Trabd – RE12073p in Drosophila melanogaster

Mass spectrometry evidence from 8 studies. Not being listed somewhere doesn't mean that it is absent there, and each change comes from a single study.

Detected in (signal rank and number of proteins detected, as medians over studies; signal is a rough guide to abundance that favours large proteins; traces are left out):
- testis [rank 930 of 5700 (1 study)]
- prepupa [rank 2000 of 6900 (1 study)]
- larva [rank 1800 of 5100 (2 studies, 1300 to 2300)]
- S2R+ cells [rank 1900 of 4200 (1 study)]
- head [rank 3200 of 5800 (2 studies, 3000 to 3300)]

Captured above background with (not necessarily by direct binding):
- NeutrAvidin pull-downs of biotinylated proteins from fat body of Drosophila melanogaster larvae 0 h after wing imaginal disc ablation | Golgi Mgat2-TurboID vs lacZ without TurboID | 3.2× (n=3)
- NeutrAvidin pull-downs of biotinylated proteins from fat body of Drosophila melanogaster larvae 0 h after wing imaginal disc ablation | cytosolic V5-TurboID vs lacZ without TurboID | 32× (n=3)
- NeutrAvidin pull-downs of biotinylated proteins from fat body of non-ablated Drosophila melanogaster larvae, sampled at the 0 h time point | cytosolic V5-TurboID vs lacZ without TurboID | 8.9× (n=3)
- NeutrAvidin pull-downs of biotinylated proteins from fat body of non-ablated Drosophila melanogaster larvae, sampled at the 6 h time point | Golgi Mgat2-TurboID vs lacZ without TurboID | 29× (n=3)
- immunoprecipitates from synaptosome preparations of adult Drosophila melanogaster heads | anti-BRP immunoprecipitation vs IgG control | 89× (n=4)